Title: Putative hydrolase C777.06c (SPCC777.06c), Schizosaccharomyces pombe

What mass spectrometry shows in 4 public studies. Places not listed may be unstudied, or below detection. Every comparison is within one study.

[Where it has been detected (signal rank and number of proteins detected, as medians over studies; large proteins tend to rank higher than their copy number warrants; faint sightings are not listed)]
  cultured cells; no. 1100 of 2400 (3 studies, 820 to 1500)

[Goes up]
  culture medium of Schizosaccharomyces pombe cells grown in defined synthetic medium for 12 h | phosphate starvation for 12 h vs phosphate-replete medium | 1.8x (n=3)

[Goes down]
  fission yeast p41-nmt1:slp1 cells grown in EMM | thiamine (6 h, slp1 repression) vs 0 h | 1.7x (n=4)